== Liver proteome changes after hepatocyte-specific NRF1 deletion in adult mice ==

NRF1 (encoded by Nfe2l1) is an endoplasmic-reticulum-anchored transcription factor that senses cholesterol and drives expression of proteasome subunits and other stress-defence genes. Here NRF1 was deleted from hepatocytes in adult mice, and whole liver was compared with that of floxed controls. The study relates these mice to a diet high in fat, fructose and cholesterol that promotes steatohepatitis.

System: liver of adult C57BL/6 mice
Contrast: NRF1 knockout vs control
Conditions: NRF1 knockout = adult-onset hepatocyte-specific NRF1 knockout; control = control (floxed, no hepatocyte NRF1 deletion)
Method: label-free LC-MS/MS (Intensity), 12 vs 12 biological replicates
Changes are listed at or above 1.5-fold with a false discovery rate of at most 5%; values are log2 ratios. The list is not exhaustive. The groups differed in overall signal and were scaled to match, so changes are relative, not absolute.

Of 1176 proteins tested, 127 were higher and 96 lower in “NRF1 knockout” than in “control”.

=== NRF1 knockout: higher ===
Gstm3 Glutathione S-transferase Mu 3	+2.5, 11/12 agree
Ncl Nucleolin	+2.3, 12/12 agree
Paics Bifunctional phosphoribosylaminoimidazole carboxylase/phosphoribosylaminoimidazole succinocarboxamide synthetase	+2.2, 8/8 agree
Fabp5 Fatty acid-binding protein 5	+2.1, 12/12 agree
Nedd4 E3 ubiquitin-protein ligase NEDD4	+2.0, 11/11 agree
Septin2 Septin-2	+2.0, 11/11 agree
Actn1 Alpha-actinin-1	+2.0, 12/12 agree
Plin2 Perilipin-2	+1.9, 12/12 agree
Fn1 Fibronectin	+1.9, 12/12 agree
Flna Filamin-A	+1.9, 11/11 agree
Ctnna1 Catenin alpha-1	+1.8, 12/12 agree
Fkbp4 Peptidyl-prolyl cis-trans isomerase FKBP4	+1.7, 12/12 agree
Anxa2 Annexin A2	+1.7, 12/12 agree
Gpx4 Phospholipid hydroperoxide glutathione peroxidase GPX4	+1.7, 11/11 agree
Aacs Acetoacetyl-CoA synthetase	+1.7, 7/8 agree
Septin7 Septin-7	+1.7, 12/12 agree
Sh3bgrl Adapter Sh3bgrl	+1.7, 12/12 agree
Sptbn1 Spectrin beta chain, non-erythrocytic 1	+1.6, 11/12 agree
Dnaja1 DnaJ homolog subfamily A member 1	+1.6, 11/12 agree
Hprt1 Hypoxanthine-guanine phosphoribosyltransferase	+1.6, 11/11 agree
Fdps Farnesyl pyrophosphate synthase	+1.6, 8/8 agree
Tomm22 Mitochondrial import receptor subunit TOM22 homolog	+1.6, 9/10 agree
Dpysl2 Dihydropyrimidinase-related protein 2	+1.5, 12/12 agree
Apoa4 Apolipoprotein A-IV	+1.5, 12/12 agree
Vcl Vinculin	+1.5, 12/12 agree
Myl6 Myosin light polypeptide 6	+1.4, 12/12 agree
Rps27a/Uba52/Ubb/… Ubiquitin-ribosomal protein eS31 fusion protein	+1.4, 12/12 agree
Hao1 2-Hydroxyacid oxidase 1	+1.4, 12/12 agree
Septin9 Septin-9	+1.4, 10/10 agree
Copb2 Coatomer subunit beta'	+1.4, 11/11 agree
Ptma Prothymosin alpha	+1.4, 12/12 agree
Gne Bifunctional UDP-N-acetylglucosamine 2-epimerase/N-acetylmannosamine kinase	+1.4, 11/12 agree
Mgll Monoglyceride lipase	+1.4, 4/4 agree
Anxa4 Annexin A4	+1.4, 11/12 agree
Hspb1 Heat shock protein beta-1	+1.4, 10/11 agree
Pdlim1 PDZ and LIM domain protein 1	+1.4, 8/8 agree
Actr2 Actin-related protein 2	+1.4, 12/12 agree
Copb1 Coatomer subunit beta	+1.3, 12/12 agree
Lgals1 Galectin-1	+1.3, 10/10 agree
Clic1 Chloride intracellular channel protein 1	+1.3, 6/6 agree
Gsta1 Glutathione S-transferase A1	+1.3, 11/12 agree
Cyp3a11 Cytochrome P450 3A11	+1.3, 12/12 agree
Ugdh UDP-glucose 6-dehydrogenase	+1.3, 12/12 agree
Vps35 Vacuolar protein sorting-associated protein 35	+1.2, 12/12 agree
Tmpo Lamina-associated polypeptide 2, isoforms alpha/zeta	+1.2, 9/9 agree
Acot1/Acot2 Acyl-coenzyme A thioesterase 1	+1.2, 4/4 agree
Acss2 Acetyl-coenzyme A synthetase, cytoplasmic	+1.2, 10/11 agree
Tagln2 Transgelin-2	+1.2, 12/12 agree
Tsfm Elongation factor Ts, mitochondrial	+1.2, 7/7 agree
Pkm Pyruvate kinase PKM	+1.2, 11/12 agree
H3c2 Histone H3.2	+1.2, 10/12 agree
Apip Methylthioribulose-1-phosphate dehydratase	+1.1, 6/7 agree
Cfl1 Cofilin-1	+1.1, 12/12 agree
Flnb Filamin-B	+1.1, 12/12 agree
Tln1 Talin-1	+1.1, 12/12 agree
Dusp3 Dual specificity protein phosphatase 3	+1.1, 9/9 agree
Ilk Scaffold protein ILK	+1.1, 7/7 agree
Cyp2c23 Cytochrome P450 2C44	+1.1, 4/4 agree
Cyp1a2 Cytochrome P450 1A2	+1.1, 10/12 agree
Manf Mesencephalic astrocyte-derived neurotrophic factor	+1.1, 9/9 agree
Macroh2a1 Core histone macro-H2A.1	+1.1, 12/12 agree
Pon1 Serum paraoxonase/arylesterase 1	+1.1, 10/12 agree
Coro1c Coronin-1C	+1.1, 8/8 agree
Elob Elongin-B	+1.0, 7/8 agree
Actr3 Actin-related protein 3	+1.0, 11/12 agree
Anxa5 Annexin A5	+1.0, 12/12 agree
Rhoa/Rhoc Transforming protein RhoA	+1.0, 10/11 agree
Apex1 DNA repair nuclease/redox regulator APEX1	+1.0, 12/12 agree
Vim Vimentin	+1.0, 12/12 agree
H2az2/H2az1 Histone H2A.V	+1.0, 9/10 agree
Gc Vitamin D-binding protein	+1.0, 11/12 agree
Hnrnpl Heterogeneous nuclear ribonucleoprotein L	+1.0, 11/12 agree
Timm50 Mitochondrial import inner membrane translocase subunit TIM50	+1.0, 4/4 agree
Sptan1 Spectrin alpha chain, non-erythrocytic 1	+1.0, 12/12 agree
Crip2 Cysteine-rich protein 2	+1.0, 11/12 agree
Pck1 Phosphoenolpyruvate carboxykinase, cytosolic [GTP]	+1.0, 12/12 agree
Rbp4 Retinol-binding protein 4	+1.0, 10/10 agree
Gsn Gelsolin	+1.0, 9/9 agree
Psap Prosaposin	+1.0, 11/12 agree
Tardbp TAR DNA-binding protein 43	+1.0, 10/11 agree
Lcp1 Plastin-2	+1.0, 11/12 agree
H1-2 Histone H1.2	+0.9, 12/12 agree
Cfl2 Cofilin-2	+0.9, 9/11 agree
Set Protein SET	+0.9, 12/12 agree
Copg1 Coatomer subunit gamma-1	+0.9, 11/11 agree
Capzb F-actin-capping protein subunit beta	+0.9, 12/12 agree
Ctsd Cathepsin D	+0.9, 11/12 agree
Hnrnpa3 Heterogeneous nuclear ribonucleoprotein A3	+0.9, 12/12 agree
Abcc2 ATP-binding cassette sub-family C member 2	+0.9, 9/9 agree
Snx2 Sorting nexin-2	+0.9, 10/12 agree
Ahsg Alpha-2-HS-glycoprotein	+0.9, 12/12 agree
Rrbp1 Ribosome-binding protein 1	+0.9, 12/12 agree
Nit1 Deaminated glutathione amidase	+0.9, 10/12 agree
Pdcd6 Programmed cell death protein 6	+0.9, 7/8 agree
Krt18 Keratin, type I cytoskeletal 18	+0.8, 11/12 agree
Rer1 Protein RER1	+0.8, 9/10 agree
Ywhab 14-3-3 protein beta/alpha	+0.8, 11/12 agree
Rpl14 Large ribosomal subunit protein eL14	+0.8, 11/12 agree
Arpc2 Actin-related protein 2/3 complex subunit 2	+0.8, 11/12 agree
Dars1 Aspartate--tRNA ligase, cytoplasmic	+0.8, 12/12 agree
Stip1 Stress-induced-phosphoprotein 1	+0.8, 11/12 agree
Tkt Transketolase	+0.8, 12/12 agree
Myh9 Myosin-9	+0.8, 12/12 agree
Gclc Glutamate--cysteine ligase catalytic subunit	+0.8, 11/12 agree
Acta1/Actc1/Actg2/… Actin, alpha skeletal muscle	+0.8, 11/12 agree
Pabpc1 Polyadenylate-binding protein 1	+0.8, 11/12 agree
Lgals9 Galectin-9	+0.8, 12/12 agree
Cbs Cystathionine beta-synthase	+0.7, 12/12 agree
Tgm2 Protein-glutamine gamma-glutamyltransferase 2	+0.7, 9/12 agree
Hnrnpf Heterogeneous nuclear ribonucleoprotein F	+0.7, 12/12 agree
Ctsb Cathepsin B	+0.7, 11/12 agree
Tpm3 Tropomyosin alpha-3 chain	+0.7, 11/12 agree
Atox1 Copper transport protein ATOX1	+0.7, 12/12 agree
Ehhadh Peroxisomal bifunctional enzyme	+0.7, 11/12 agree
Pgam1 Phosphoglycerate mutase 1	+0.7, 12/12 agree
Gstm2 Glutathione S-transferase Mu 2	+0.7, 10/12 agree
Gmfb Glia maturation factor beta	+0.7, 9/9 agree
Lgmn Legumain	+0.7, 9/10 agree
Ywhah 14-3-3 protein eta	+0.7, 11/12 agree
Galm Galactose mutarotase	+0.7, 10/12 agree
Gstm1 Glutathione S-transferase Mu 1	+0.6, 12/12 agree
Skp1 S-phase kinase-associated protein 1	+0.6, 11/12 agree
Uba1 Ubiquitin-like modifier-activating enzyme 1	+0.6, 12/12 agree
Hsp90aa1 Heat shock protein HSP 90-alpha	+0.6, 12/12 agree
Adk Adenosine kinase	+0.6, 12/12 agree
Hnrnpab Heterogeneous nuclear ribonucleoprotein A/B	+0.6, 12/12 agree
Eif4a1 Eukaryotic initiation factor 4A-I	+0.6, 12/12 agree

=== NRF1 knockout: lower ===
Dpyd Dihydropyrimidine dehydrogenase [NADP(+)]	-2.8, 8/8 agree
Vwa8 von Willebrand factor A domain-containing protein 8	-2.6, 5/5 agree
Cyp2c50 Cytochrome P450 2C50	-2.4, 6/6 agree
Mpst 3-mercaptopyruvate sulfurtransferase	-2.3, 8/8 agree
Oat Ornithine aminotransferase, mitochondrial	-2.1, 10/10 agree
Suox Sulfite oxidase, mitochondrial	-2.1, 11/11 agree
Cyp2c29 Cytochrome P450 2C29	-1.9, 11/11 agree
Bckdha 2-oxoisovalerate dehydrogenase subunit alpha, mitochondrial	-1.9, 12/12 agree
Ppa2 Inorganic pyrophosphatase 2, mitochondrial	-1.9, 2/2 agree
Cpox Oxygen-dependent coproporphyrinogen-III oxidase, mitochondrial	-1.8, 10/10 agree
Ethe1 Persulfide dioxygenase ETHE1, mitochondrial	-1.8, 11/11 agree
Asgr1 Asialoglycoprotein receptor 1	-1.7, 12/12 agree
Hacd3 Very-long-chain (3R)-3-hydroxyacyl-CoA dehydratase 3	-1.5, 4/5 agree
Gm4952 Glycine N-acyltransferase-like protein	-1.5, 12/12 agree
Psmb1 Proteasome subunit beta type-1	-1.4, 11/12 agree
Mup2 Major urinary protein 2	-1.4, 10/10 agree
Coasy Bifunctional coenzyme A synthase	-1.4, 10/10 agree
Iigp1 Interferon-inducible GTPase 1	-1.3, 11/11 agree
Hadh Hydroxyacyl-coenzyme A dehydrogenase, mitochondrial	-1.3, 11/12 agree
Cyp27a1 Sterol 26-hydroxylase, mitochondrial	-1.3, 10/12 agree
Glyat Glycine N-acyltransferase	-1.3, 12/12 agree
Ces1 Liver carboxylesterase 1	-1.3, 12/12 agree
Psmc3 26S proteasome regulatory subunit 6A	-1.3, 9/9 agree
Irgm1 Immunity-related GTPase family M protein 1	-1.2, 6/6 agree
Pcca Propionyl-CoA carboxylase alpha chain, mitochondrial	-1.2, 11/12 agree
Pdhb Pyruvate dehydrogenase E1 component subunit beta, mitochondrial	-1.2, 12/12 agree
Kmo Kynurenine 3-monooxygenase	-1.2, 10/12 agree
Glul Glutamine synthetase	-1.2, 12/12 agree
Fggy FGGY carbohydrate kinase domain-containing protein	-1.2, 5/5 agree
Psmd11 26S proteasome non-ATPase regulatory subunit 11	-1.2, 9/9 agree
Slc25a15 Mitochondrial ornithine transporter 1	-1.2, 11/12 agree
Gldc Glycine dehydrogenase (decarboxylating), mitochondrial	-1.2, 12/12 agree
Letm1 Mitochondrial proton/calcium exchanger protein	-1.1, 9/9 agree
Ces3b Carboxylesterase 3B	-1.1, 9/11 agree
Agmat Guanidino acid hydrolase, mitochondrial	-1.1, 12/12 agree
Mtco2 Cytochrome c oxidase subunit 2	-1.1, 12/12 agree
Mrpl12 Large ribosomal subunit protein bL12m	-1.1, 6/6 agree
Mpc2 Mitochondrial pyruvate carrier 2	-1.1, 8/9 agree
Adhfe1 Hydroxyacid-oxoacid transhydrogenase, mitochondrial	-1.1, 5/5 agree
Hibch 3-hydroxyisobutyryl-CoA hydrolase, mitochondrial	-1.0, 10/11 agree
Pbld2 Phenazine biosynthesis-like domain-containing protein 2	-1.0, 11/11 agree
Nipsnap1 Protein NipSnap homolog 1	-1.0, 12/12 agree
Hint2 Adenosine 5'-monophosphoramidase HINT2	-1.0, 12/12 agree
Isoc2a Isochorismatase domain-containing protein 2A	-1.0, 11/11 agree
Prodh Proline dehydrogenase 1, mitochondrial	-1.0, 12/12 agree
Lrrc59 Leucine-rich repeat-containing protein 59	-1.0, 12/12 agree
Mmut Methylmalonyl-CoA mutase, mitochondrial	-1.0, 11/11 agree
Atp5mf ATP synthase F(0) complex subunit f, mitochondrial	-0.9, 12/12 agree
Psmb3 Proteasome subunit beta type-3	-0.9, 8/8 agree
Ndufa11 NADH dehydrogenase [ubiquinone] 1 alpha subcomplex subunit 11	-0.9, 9/10 agree
Psma1 Proteasome subunit alpha type-1	-0.9, 12/12 agree
Atp11c Phospholipid-transporting ATPase 11C	-0.9, 7/7 agree
Serpina1e Alpha-1-antitrypsin 1-5	-0.9, 6/6 agree
Psma3 Proteasome subunit alpha type-3	-0.9, 9/9 agree
Slc25a13 Electrogenic aspartate/glutamate antiporter SLC25A13, mitochondrial	-0.9, 12/12 agree
Vcp Transitional endoplasmic reticulum ATPase	-0.9, 11/12 agree
Ttc36 Tetratricopeptide repeat protein 36	-0.9, 11/12 agree
Rps17 Small ribosomal subunit protein eS17	-0.8, 11/12 agree
Hmgcl Hydroxymethylglutaryl-CoA lyase, mitochondrial	-0.8, 11/11 agree
Mtarc1 Mitochondrial amidoxime-reducing component 1	-0.8, 9/10 agree
Immt MICOS complex subunit Mic60	-0.8, 12/12 agree
Mccc1 Methylcrotonoyl-CoA carboxylase subunit alpha, mitochondrial	-0.8, 11/12 agree
Psma6 Proteasome subunit alpha type-6	-0.8, 12/12 agree
Hsd3b5 NADPH-dependent 3-keto-steroid reductase Hsd3b5	-0.8, 6/6 agree
Fabp1 Fatty acid-binding protein, liver	-0.8, 12/12 agree
Rps16 Small ribosomal subunit protein uS9	-0.8, 12/12 agree
Acads Short-chain specific acyl-CoA dehydrogenase, mitochondrial	-0.8, 12/12 agree
Abat 4-aminobutyrate aminotransferase, mitochondrial	-0.8, 12/12 agree
Phyh Phytanoyl-CoA dioxygenase, peroxisomal	-0.8, 11/11 agree
Ndufa8 NADH dehydrogenase [ubiquinone] 1 alpha subcomplex subunit 8	-0.8, 11/12 agree
Atp5pd ATP synthase peripheral stalk subunit d, mitochondrial	-0.8, 11/12 agree
Dbt Lipoamide acyltransferase component of branched-chain alpha-keto acid dehydrogenase complex, mitochondrial	-0.8, 10/12 agree
Ugt2a3 UDP-glucuronosyltransferase 2A3	-0.8, 11/12 agree
Acaa1b 3-ketoacyl-CoA thiolase B, peroxisomal	-0.8, 12/12 agree
Rpl10/Rpl10l Large ribosomal subunit protein uL16	-0.8, 11/12 agree
Acsf2 Medium-chain acyl-CoA ligase ACSF2, mitochondrial	-0.7, 12/12 agree
Urah 5-hydroxyisourate hydrolase	-0.7, 10/12 agree
Lta4h Leukotriene A-4 hydrolase	-0.7, 10/12 agree
Aldh3a2 Aldehyde dehydrogenase family 3 member A2	-0.7, 11/12 agree
Aass Alpha-aminoadipic semialdehyde synthase, mitochondrial	-0.7, 12/12 agree
Etfdh Electron transfer flavoprotein-ubiquinone oxidoreductase, mitochondrial	-0.7, 12/12 agree
Cpt2 Carnitine O-palmitoyltransferase 2, mitochondrial	-0.7, 12/12 agree
Eci1 Enoyl-CoA delta isomerase 1, mitochondrial	-0.7, 11/12 agree
Acsm1 Acyl-coenzyme A synthetase ACSM1, mitochondrial	-0.7, 12/12 agree
Pc Pyruvate carboxylase, mitochondrial	-0.7, 12/12 agree
Reep6 Receptor expression-enhancing protein 6	-0.7, 11/11 agree
Pccb Propionyl-CoA carboxylase beta chain, mitochondrial	-0.7, 12/12 agree
Cyp2d10 Cytochrome P450 2D10	-0.7, 11/12 agree
Ak3 GTP:AMP phosphotransferase AK3, mitochondrial	-0.7, 12/12 agree
Hadhb Trifunctional enzyme subunit beta, mitochondrial	-0.7, 12/12 agree
Shpk Sedoheptulokinase	-0.7, 11/12 agree
Psma7/Psma8 Proteasome subunit alpha type-7	-0.6, 11/12 agree
Hsd17b10 3-hydroxyacyl-CoA dehydrogenase type-2	-0.6, 12/12 agree
Shmt2 Serine hydroxymethyltransferase, mitochondrial	-0.6, 11/12 agree
Sardh Sarcosine dehydrogenase, mitochondrial	-0.6, 12/12 agree
Aifm1 Apoptosis-inducing factor 1, mitochondrial	-0.6, 12/12 agree

Several proteasome subunits (Psmb1, Psma1, Psmc3) are lower, consistent with NRF1's known role in maintaining proteasome gene expression, and sterol 26-hydroxylase (Cyp27a1), a bile acid synthesis enzyme, is also reduced. Many rises involve cytoskeletal and adhesion proteins such as filamin A, vinculin, alpha-actinin-1, fibronectin and septins, together with perilipin-2, which may partly reflect liver injury, lipid accumulation and a change in non-parenchymal cell content rather than hepatocyte changes alone. A broad drop of mitochondrial enzymes, including those of amino acid and sulfur metabolism, accompanies the deletion.